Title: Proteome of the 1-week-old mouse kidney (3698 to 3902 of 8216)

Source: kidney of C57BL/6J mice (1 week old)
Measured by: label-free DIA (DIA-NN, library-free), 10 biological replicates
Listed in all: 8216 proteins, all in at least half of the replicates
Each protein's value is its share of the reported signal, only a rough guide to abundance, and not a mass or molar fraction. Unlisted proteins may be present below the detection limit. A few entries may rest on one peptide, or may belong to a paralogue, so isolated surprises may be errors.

Atg7 – Ubiquitin-like modifier-activating enzyme ATG7 [Q9D906]: 22 ppm
Retsat – All-trans-retinol 13,14-reductase [Q64FW2]: 22 ppm
Papola – Poly(A) polymerase alpha [Q61183]: 22 ppm
Mrpl10 – Large ribosomal subunit protein uL10m [Q3TBW2]: 22 ppm
Grm1 – Metabotropic glutamate receptor 1 [P97772]: 22 ppm
Gnb4 – Guanine nucleotide-binding protein subunit beta-4 [P29387]: 22 ppm
Thtpa – Thiamine-triphosphatase [Q8JZL3]: 22 ppm
Cpsf4 – Cleavage and polyadenylation specificity factor subunit 4 [Q8BQZ5]: 22 ppm
Ctss – Cathepsin S [O70370]: 22 ppm
Polr2g – DNA-directed RNA polymerase II subunit RPB7 [P62488]: 22 ppm
Tmem165 – Putative divalent cation/proton antiporter TMEM165 [P52875]: 22 ppm
Pogz – Pogo transposable element with ZNF domain [Q8BZH4]: 22 ppm
Elmo2 – Engulfment and cell motility protein 2 [Q8BHL5]: 22 ppm
Atp9a – Probable phospholipid-transporting ATPase IIA [O70228]: 22 ppm
Dus3l – tRNA-dihydrouridine(47) synthase [NAD(P)(+)]-like [Q91XI1]: 22 ppm
Exosc10 – Exosome complex component 10 [P56960]: 22 ppm
Coq4 – Ubiquinone biosynthesis protein COQ4 homolog, mitochondrial [Q8BGB8]: 22 ppm
Timm17b – Mitochondrial import inner membrane translocase subunit Tim17-B [Q9Z0V7]: 22 ppm
mt-Nd2 – NADH-ubiquinone oxidoreductase chain 2 [P03893]: 22 ppm
Heph – Hephaestin [Q9Z0Z4]: 22 ppm
Ttc23l – Tetratricopeptide repeat protein 23-like [A6H6E9]: 22 ppm
Acsl3 – Fatty acid CoA ligase Acsl3 [Q9CZW4]: 22 ppm
Sumo3 – Small ubiquitin-related modifier 3 [Q9Z172]: 22 ppm
Slc2a1 – Solute carrier family 2, facilitated glucose transporter member 1 [P17809]: 22 ppm
Tex52 – Testis-expressed protein 52 [Q3TTI8]: 22 ppm, found in 9 of 10
Golgb1 – Golgi autoantigen, golgin subfamily b, macrogolgin 1 [E9PVZ8]: 22 ppm
Mki67 – Proliferation marker protein Ki-67 [E9PVX6]: 22 ppm
Exoc3 – Exocyst complex component 3 [Q6KAR6]: 22 ppm
Txnip – Thioredoxin-interacting protein [Q8BG60]: 22 ppm
Mrps21 – Small ribosomal subunit protein bS21m [P58059]: 22 ppm
Mrpl32 – Large ribosomal subunit protein bL32m [Q9DCI9]: 22 ppm
Cdkn1b – Cyclin-dependent kinase inhibitor 1B [P46414]: 22 ppm
Fxn – Frataxin, mitochondrial [O35943]: 22 ppm
Phyh – Phytanoyl-CoA dioxygenase, peroxisomal [O35386]: 22 ppm
Prkab1 – 5'-AMP-activated protein kinase subunit beta-1 [Q9R078]: 22 ppm
Ogn – Mimecan [Q62000]: 22 ppm
Dglucy – D-glutamate cyclase, mitochondrial [Q8BH86]: 22 ppm
Rcor1 – REST corepressor 1 [Q8CFE3]: 22 ppm
Myh14 – Myosin-14 [Q6URW6]: 22 ppm
Atp6v1c2 – V-type proton ATPase subunit C 2 [Q99L60]: 22 ppm
Zpr1 – Zinc finger protein ZPR1 [Q62384]: 22 ppm
Tex264 – Testis-expressed protein 264 homolog [E9Q137]: 22 ppm
Anxa13 – Annexin A13 [Q99JG3]: 22 ppm
Pkp1 – Plakophilin-1 [P97350]: 22 ppm, found in 6 of 10
Cdk5rap3 – CDK5 regulatory subunit-associated protein 3 [Q99LM2]: 22 ppm
Hmcn1 – Hemicentin-1 [D3YXG0]: 22 ppm
Txnrd2 – Thioredoxin reductase 2, mitochondrial [Q9JLT4]: 22 ppm
Fdxr – NADPH:adrenodoxin oxidoreductase, mitochondrial [Q61578]: 22 ppm
Ube2d2b – Ubiquitin-conjugating enzyme E2 D2B [Q6ZWY6]: 22 ppm, found in 5 of 10
Insr – Insulin receptor [P15208]: 22 ppm
Esam – Endothelial cell-selective adhesion molecule [Q925F2]: 22 ppm
Flot2 – Flotillin-2 [Q60634]: 22 ppm
Xrn1 – 5'-3' exoribonuclease 1 [P97789]: 22 ppm
Lrrc57 – Leucine-rich repeat-containing protein 57 [Q9D1G5]: 22 ppm
Septin6 – Septin-6 [Q9R1T4]: 22 ppm
Pcdhb14 – Protocadherin beta-14 [Q6PB90]: 22 ppm
Mrpl1 – Large ribosomal subunit protein uL1m [Q99N96]: 22 ppm
Nphs2 – Podocin [Q91X05]: 22 ppm
Lage3 – EKC/KEOPS complex subunit Lage3 [Q9CR70]: 22 ppm
Plcg2 – 1-phosphatidylinositol 4,5-bisphosphate phosphodiesterase gamma-2 [Q8CIH5]: 22 ppm
Vps35l – VPS35 endosomal protein-sorting factor-like [Q8BWQ6]: 22 ppm
Mapre2 – Microtubule-associated protein RP/EB family member 2 [Q8R001]: 22 ppm
Pigx – GPI alpha-1,4-mannosyltransferase I, stabilizing subunit [Q99LV7]: 22 ppm
Zfyve21 – Zinc finger FYVE domain-containing protein 21 [Q8VCM3]: 22 ppm
Pcid2 – PCI domain-containing protein 2 [Q8BFV2]: 22 ppm
Aamp – Angio-associated migratory protein [J3QN89]: 22 ppm
Nr3c1 – Glucocorticoid receptor [P06537]: 22 ppm
Gm56451 – Predicted gene, 56451 [A0A338P6I9]: 22 ppm
Sft2d2 – Vesicle transport protein SFT2B [Q8VD57]: 22 ppm, found in 9 of 10
Spp2 – Secreted phosphoprotein 24 [Q8K1I3]: 22 ppm
Gtf2a2 – Transcription initiation factor IIA subunit 2 [Q80ZM7]: 22 ppm
Hbs1l – HBS1-like protein [Q69ZS7]: 22 ppm
Slco1a6 – Solute carrier organic anion transporter family member 1A6 [Q99J94]: 22 ppm
Vkorc1l1 – Vitamin K epoxide reductase complex subunit 1-like protein 1 [Q6TEK5]: 22 ppm
Q8WUR0 – Protein C19orf12 homolog: 22 ppm
Ppp6r1 – Serine/threonine-protein phosphatase 6 regulatory subunit 1 [Q7TSI3]: 22 ppm
Rab6b – Ras-related protein Rab-6B [P61294]: 22 ppm
Cul4b – Cullin-4B [A2A432]: 22 ppm
Habp2 – Factor VII-activating protease [Q8K0D2]: 22 ppm
Shank3 – SH3 and multiple ankyrin repeat domains protein 3 [Q4ACU6]: 22 ppm
Cox7a2l – Cytochrome c oxidase subunit 7A2-like, mitochondrial [Q61387]: 22 ppm
Ankmy2 – Ankyrin repeat and MYND domain-containing protein 2 [Q3TPE9]: 22 ppm
Usp8 – Ubiquitin carboxyl-terminal hydrolase 8 [Q80U87]: 21 ppm
Dnttip1 – Deoxynucleotidyltransferase terminal-interacting protein 1 [Q99LB0]: 21 ppm
Exoc5 – Exocyst complex component 5 [Q3TPX4]: 21 ppm
Alg11 – GDP-Man:Man(3)GlcNAc(2)-PP-Dol alpha-1,2-mannosyltransferase [Q3TZM9]: 21 ppm
Arhgap21 – Rho GTPase-activating protein 21 [Q6DFV3]: 21 ppm
Jam3 – Junctional adhesion molecule C [Q9D8B7]: 21 ppm
Kdelr1 – ER lumen protein-retaining receptor 1 [Q99JH8]: 21 ppm
Coq8b – Atypical kinase COQ8B, mitochondrial [Q566J8]: 21 ppm
Atpaf1 – ATP synthase mitochondrial F1 complex assembly factor 1 [Q811I0]: 21 ppm
Ankrd31 – Ankyrin repeat domain-containing protein 31 [A0A140LI88]: 21 ppm
Cers2 – Ceramide synthase 2 [Q924Z4]: 21 ppm
Smad4 – Mothers against decapentaplegic homolog 4 [P97471]: 21 ppm
Glis2 – Zinc finger protein GLIS2 [Q8VDL9]: 21 ppm
Snx33 – Sorting nexin-33 [Q4VAA7]: 21 ppm
Rock1 – Rho-associated protein kinase 1 [P70335]: 21 ppm
L1cam – Neural cell adhesion molecule L1 [P11627]: 21 ppm
Hscb – Iron-sulfur cluster co-chaperone protein HscB [Q8K3A0]: 21 ppm
Golga5 – Golgin subfamily A member 5 [Q9QYE6]: 21 ppm
Serpinf1 – Pigment epithelium-derived factor [P97298]: 21 ppm
Trappc11 – Trafficking protein particle complex subunit 11 [B2RXC1]: 21 ppm
Mtfr1l – Mitochondrial fission regulator 1-like [Q9CWE0]: 21 ppm
Taok3 – Serine/threonine-protein kinase TAO3 [Q8BYC6]: 21 ppm
Timm21 – Mitochondrial import inner membrane translocase subunit Tim21 [Q8CCM6]: 21 ppm
Acap2 – Arf-GAP with coiled-coil, ANK repeat and PH domain-containing protein 2 [Q6ZQK5]: 21 ppm
Kct2 – Keratinocyte-associated transmembrane protein 2 [Q8K201]: 21 ppm
Lemd2 – LEM domain-containing protein 2 [Q6DVA0]: 21 ppm
Luzp1 – Leucine zipper protein 1 [Q8R4U7]: 21 ppm
Copz2 – Coatomer subunit zeta-2 [Q9JHH9]: 21 ppm
Tsc22d3 – TSC22 domain family protein 3 [Q9Z2S7]: 21 ppm, found in 9 of 10
Gtf2b – Transcription initiation factor IIB [P62915]: 21 ppm
Gorasp1 – Golgi reassembly-stacking protein 1 [Q91X51]: 21 ppm
Washc3 – WASH complex subunit 3 [Q9CR27]: 21 ppm
Smc4 – Structural maintenance of chromosomes protein 4 [Q8CG47]: 21 ppm
Rnase4 – Ribonuclease 4 [Q9JJH1]: 21 ppm
Rab4b – Ras-related protein Rab-4B [Q91ZR1]: 21 ppm
Nol9 – Polynucleotide 5'-hydroxyl-kinase NOL9 [Q3TZX8]: 21 ppm
Fut11 – GDP-fucose protein O-fucosyltransferase 4 [Q8BHC9]: 21 ppm
Afap1l2 – Actin filament-associated protein 1-like 2 [Q5DTU0]: 21 ppm
Polr1c – DNA-directed RNA polymerases I and III subunit RPAC1 [P52432]: 21 ppm
Xab2 – Pre-mRNA-splicing factor SYF1 [Q9DCD2]: 21 ppm
Mrps12 – Small ribosomal subunit protein uS12m [O35680]: 21 ppm
Gopc – Golgi-associated PDZ and coiled-coil motif-containing protein [Q8BH60]: 21 ppm
Rab12 – Ras-related protein Rab-12 [P35283]: 21 ppm
Diablo – Diablo IAP-binding mitochondrial protein [Q9JIQ3]: 21 ppm
Xpot – Exportin-T [Q9CRT8]: 21 ppm
Stk11ip – Serine/threonine-protein kinase 11-interacting protein [Q3TAA7]: 21 ppm, found in 7 of 10
Iap – IgE-binding protein [P03975]: 21 ppm
Dmgdh – Dimethylglycine dehydrogenase, mitochondrial [Q9DBT9]: 21 ppm
Prkg1 – cGMP-dependent protein kinase 1 [P0C605]: 21 ppm
Rmdn3 – Regulator of microtubule dynamics protein 3 [Q3UJU9]: 21 ppm
Stxbp6 – Syntaxin-binding protein 6 [Q8R3T5]: 21 ppm
Ighv1-81 – Immunoglobulin heavy variable 1-81 [A0A075B5Y4]: 21 ppm
Thumpd3 – tRNA (guanine(6)-N(2))-methyltransferase THUMP3 [P97770]: 21 ppm
Hmox1 – Heme oxygenase 1 [P14901]: 21 ppm
Ttc36 – Tetratricopeptide repeat protein 36 [Q8VBW8]: 21 ppm
Ppp4r2 – Serine/threonine-protein phosphatase 4 regulatory subunit 2 [Q0VGB7]: 21 ppm
Ppp1r1a – Protein phosphatase 1 regulatory subunit 1A [Q9ERT9]: 21 ppm
Aebp1 – Adipocyte enhancer-binding protein 1 [Q640N1]: 21 ppm
Lad1 – Ladinin-1 [P57016]: 21 ppm
Yars2 – Tyrosine--tRNA ligase, mitochondrial [Q8BYL4]: 21 ppm
Mfap1a/Mfap1b – Microfibrillar-associated protein 1A [C0HKD8]: 21 ppm
Ube2g1 – Ubiquitin-conjugating enzyme E2 G1 [P62254]: 21 ppm
Plekha7 – Pleckstrin homology domain-containing family A member 7 [Q3UIL6]: 21 ppm
Eef1a2 – Elongation factor 1-alpha 2 [P62631]: 21 ppm, found in 5 of 10
Ppp1r2 – Protein phosphatase inhibitor 2 [Q9DCL8]: 21 ppm
Eif4e2 – Eukaryotic translation initiation factor 4E type 2 [Q8BMB3]: 21 ppm
Papln – Papilin [Q9EPX2]: 21 ppm
Ndufaf5 – Arginine-hydroxylase NDUFAF5, mitochondrial [A2APY7]: 21 ppm
Cds2 – Phosphatidate cytidylyltransferase 2 [Q99L43]: 21 ppm
Tbcc – Tubulin-specific chaperone C [Q8VCN9]: 21 ppm
Phf2 – Lysine-specific demethylase PHF2 [Q9WTU0]: 21 ppm
Enpp5 – Ectonucleotide pyrophosphatase/phosphodiesterase family member 5 [Q9EQG7]: 21 ppm
Nacc2 – Nucleus accumbens-associated protein 2 [Q9DCM7]: 21 ppm, found in 8 of 10
Cnot9 – CCR4-NOT transcription complex subunit 9 [Q9JKY0]: 21 ppm
Dpt – Dermatopontin [Q9QZZ6]: 21 ppm
Phyhd1 – Phytanoyl-CoA dioxygenase domain-containing protein 1 [Q9DB26]: 21 ppm
Clcnkb – Chloride channel protein ClC-Kb [Q9WUB6]: 21 ppm
Man1a1 – Mannosyl-oligosaccharide 1,2-alpha-mannosidase IA [P45700]: 21 ppm
Ngly1 – Peptide-N(4)-(N-acetyl-beta-glucosaminyl)asparagine amidase [Q9JI78]: 21 ppm
Mrps18a – Large ribosomal subunit protein mL66 [Q99N85]: 21 ppm
Kif1b – Kinesin-like protein KIF1B [Q60575]: 21 ppm
Gigyf2 – GRB10-interacting GYF protein 2 [Q6Y7W8]: 21 ppm
Tab2 – TGF-beta-activated kinase 1 and MAP3K7-binding protein 2 [Q99K90]: 21 ppm
Frk – Tyrosine-protein kinase FRK [Q922K9]: 21 ppm
Hnf4a – Hepatocyte nuclear factor 4-alpha [P49698]: 21 ppm
Psme4 – Proteasome activator complex subunit 4 [Q5SSW2]: 21 ppm
Nup88 – Nuclear pore complex protein Nup88 [Q8CEC0]: 21 ppm
Pdgfrb – Platelet-derived growth factor receptor beta [P05622]: 21 ppm
Prkcb – Protein kinase C beta type [P68404]: 21 ppm
Nrp1 – Neuropilin-1 [P97333]: 21 ppm
Ppwd1 – Peptidylprolyl isomerase domain and WD repeat-containing protein 1 [Q8CEC6]: 21 ppm
Ythdc1 – YTH domain-containing protein 1 [E9Q5K9]: 21 ppm
Cdkn2aip – CDKN2A-interacting protein [Q8BI72]: 20 ppm
Ciao1 – Probable cytosolic iron-sulfur protein assembly protein CIAO1 [Q99KN2]: 20 ppm
Zmiz1 – Zinc finger MIZ domain-containing protein 1 [Q6P1E1]: 20 ppm
Fxyd1 – Phospholemman [Q9Z239]: 20 ppm
Patj – InaD-like protein [Q63ZW7]: 20 ppm
Tmem106b – Transmembrane protein 106B [Q80X71]: 20 ppm
Stk3 – Serine/threonine-protein kinase 3 [Q9JI10]: 20 ppm
Atxn2 – Ataxin-2 [O70305]: 20 ppm
Ppp2cb – Serine/threonine-protein phosphatase 2A catalytic subunit beta isoform [P62715]: 20 ppm
Tmtc3 – Protein O-mannosyl-transferase TMTC3 [Q8BRH0]: 20 ppm
Csnk1g3 – Casein kinase I isoform gamma-3 [Q8C4X2]: 20 ppm
Pigu – GPI-anchor transamidase component PIGU [Q8K358]: 20 ppm
Pes1 – Pescadillo homolog [Q9EQ61]: 20 ppm
Trip10 – Cdc42-interacting protein 4 [Q8CJ53]: 20 ppm
Ggps1 – Geranylgeranyl pyrophosphate synthase [Q9WTN0]: 20 ppm
Coq8a – Atypical kinase COQ8A, mitochondrial [Q60936]: 20 ppm
Slc67a1 – Solute carrier family 22 member 18 [Q78KK3]: 20 ppm
Mmrn2 – Multimerin-2 [A6H6E2]: 20 ppm
Slc16a7 – Monocarboxylate transporter 2 [O70451]: 20 ppm
Plcg1 – 1-phosphatidylinositol 4,5-bisphosphate phosphodiesterase gamma-1 [Q62077]: 20 ppm
Isy1 – Pre-mRNA-splicing factor ISY1 homolog [Q69ZQ2]: 20 ppm
Zfand6 – AN1-type zinc finger protein 6 [Q9DCH6]: 20 ppm
Rabggtb – Geranylgeranyl transferase type-2 subunit beta [P53612]: 20 ppm
Ablim1 – Actin-binding LIM protein 1 [Q8K4G5]: 20 ppm
Cstf2t – Cleavage stimulation factor subunit 2 tau variant [Q8C7E9]: 20 ppm
Sra1 – Steroid receptor RNA activator 1 [Q80VJ2]: 20 ppm
Ccny – Cyclin-Y [Q8BGU5]: 20 ppm
Slc5a6 – Sodium-dependent multivitamin transporter [Q5U4D8]: 20 ppm, found in 8 of 10
Mdk – Midkine [P12025]: 20 ppm
Mfge8 – Lactadherin [P21956]: 20 ppm
Gpkow – G-patch domain and KOW motifs-containing protein [Q56A08]: 20 ppm